== Metabolites identified in feces of zoo-housed black-and-white ruffed lemurs (Varecia variegata) ==

Feces from ruffed lemurs at a zoo were collected fresh, suspended anaerobically and analysed by untargeted liquid chromatography–tandem mass spectrometry. Compounds were named by spectral library matching. Ruffed lemurs are primates that feed largely on fruit, so their stool contains plant-derived compounds alongside host and microbial metabolites.

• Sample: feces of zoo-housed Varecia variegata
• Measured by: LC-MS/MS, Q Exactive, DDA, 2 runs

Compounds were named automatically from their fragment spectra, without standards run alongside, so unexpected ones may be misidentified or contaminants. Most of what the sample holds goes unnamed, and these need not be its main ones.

Arginine: identified in 2 of 2 runs; Glutamic acid: identified in 2 of 2 runs; Pantothenic acid: identified in 2 of 2 runs; Tetrahydroharman-3-carboxylic acid: identified in 2 of 2 runs; Tyrosine: identified in 2 of 2 runs; Tyrosyl-proline: identified in 2 of 2 runs; 1,4a-Dimethyl-9-oxo-7-propan-2-yl-3,4,10,10a-tetrahydro-2H-phenanthrene-1-carboxylic acid: identified in 1 of 2 runs; Citrulline: identified in 1 of 2 runs; Coclaurine: identified in 1 of 2 runs; FMN: identified in 1 of 2 runs; gamma-Glutamylmethionine: identified in 1 of 2 runs; Glycerophosphocholine: identified in 1 of 2 runs; Indolelactic acid: identified in 1 of 2 runs; Lithocholic acid: identified in 1 of 2 runs; Met-C4:0: identified in 1 of 2 runs; Methionine: identified in 1 of 2 runs; Methionine sulfoxide: identified in 1 of 2 runs; N,N'-Diacetylcadaverine: identified in 1 of 2 runs; N-Acetylglutamic acid: identified in 1 of 2 runs; Pregnenolone: identified in 1 of 2 runs; Thr-Phe: identified in 1 of 2 runs; Tyr-C4:0: identified in 1 of 2 runs.

Plant-derived compounds include loliolide, the alkaloid coclaurine and an oxidized diterpenoid resin acid, which is consistent with a plant-based diet. Lithocholic acid represents the bile acids. Diacetylcadaverine and indolelactic acid are products of bacterial amino-acid metabolism.